**I79_005452 (Ganglioside GM2 activator), Cricetulus griseus**

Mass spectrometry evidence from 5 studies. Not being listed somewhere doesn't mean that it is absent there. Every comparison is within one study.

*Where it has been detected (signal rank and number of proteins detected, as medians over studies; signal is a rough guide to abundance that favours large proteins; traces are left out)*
- CHO-K1 cells [#2900 of 4200 (2 studies, 1900 to 3800)]

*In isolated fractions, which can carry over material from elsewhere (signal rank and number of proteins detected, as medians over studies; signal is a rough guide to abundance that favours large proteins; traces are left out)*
- CHO cells, culture medium [#300 of 1400 (1 study)]

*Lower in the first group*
- stationary phase (168 h) vs exponential growth phase (96 h) [non-antibody-producing CHO-K1GS cells grown in shake-flask culture]: 2× (n=4)

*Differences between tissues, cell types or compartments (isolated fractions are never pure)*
- small extracellular vesicles vs microvesicles, late death phase [Cricetulus griseus CHO-K1 cells]: quantified only in EV late death (n=2)